Title: SPCC126.11c, Uncharacterized RNA-binding protein C126.11c in Schizosaccharomyces pombe

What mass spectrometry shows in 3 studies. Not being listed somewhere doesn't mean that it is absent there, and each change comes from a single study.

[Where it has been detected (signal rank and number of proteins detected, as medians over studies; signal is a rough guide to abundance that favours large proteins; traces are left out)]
- cultured cells | #1800 of 3600 (1 study)

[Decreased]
- Schizosaccharomyces pombe whole-cell lysates | phosphate-free medium for 12 h vs before starvation | 1.3x
- Schizosaccharomyces pombe whole-cell lysates | phosphate-free medium for 24 h vs before starvation | 1.4x
- culture medium of Schizosaccharomyces pombe cells grown in defined synthetic medium for 12 h | phosphate starvation for 12 h vs phosphate-replete medium | 1.6x (n=3)